**Txl AT08565p, Drosophila melanogaster**

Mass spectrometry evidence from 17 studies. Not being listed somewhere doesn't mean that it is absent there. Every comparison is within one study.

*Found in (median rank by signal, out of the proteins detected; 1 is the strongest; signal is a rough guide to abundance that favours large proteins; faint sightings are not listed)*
  S2R+ cells  no. 520 of 4200 (1 study)
  embryo  no. 350 of 1600 (1 study)
  whole body  no. 910 of 4900 (2 studies, 900 to 920)
  prepupa  no. 1100 of 6900 (1 study)
  larva  no. 1000 of 5100 (2 studies, 990 to 1000)
  testis  no. 1100 of 5700 (1 study)
  S2 cells (Drosophila melanogaster with Cricket paralysis virus)  no. 540 of 1400 (1 study)
  midgut  no. 660 of 1900 (2 studies, 600 to 710)
  S2 cells  no. 560 of 1400 (1 study)
  head  no. 1300 of 5300 (3 studies, 1100 to 1300)
  male accessory gland  no. 800 of 1500 (1 study)
  female reproductive tract  no. 1000 of 1700 (1 study)
  flight muscle  no. 1200 of 2200 (1 study)

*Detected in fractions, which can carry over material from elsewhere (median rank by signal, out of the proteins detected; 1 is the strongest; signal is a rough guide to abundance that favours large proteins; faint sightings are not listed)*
  L2-4 cells, cytoplasm  no. 210 of 3300 (1 study)
  L2-4 cells, membranes  no. 280 of 3900 (1 study)
  L2-4 cells, soluble nuclear extract  no. 290 of 3800 (1 study)
  L2-4 cells, chromatin  no. 360 of 3400 (1 study)
  L2-4 cells, final pellet  no. 970 of 3300 (1 study)

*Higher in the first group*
  fat body of third instar Drosophila melanogaster larvae | POLγ exonuclease-deficient mtDNA mutator vs tamas wild-type control | 1.5× (n=4)
  dissected guts of adult female Drosophila melanogaster | P. entomophila infection (16 h) vs uninfected | 2.3× (n=5)
  indirect flight muscles of adult Drosophila melanogaster | salm knockdown vs wild type | 2.1× (n=2)

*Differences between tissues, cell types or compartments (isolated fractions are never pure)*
  Drosophila melanogaster | jump muscle vs flight muscle | 1.8× higher (n=2)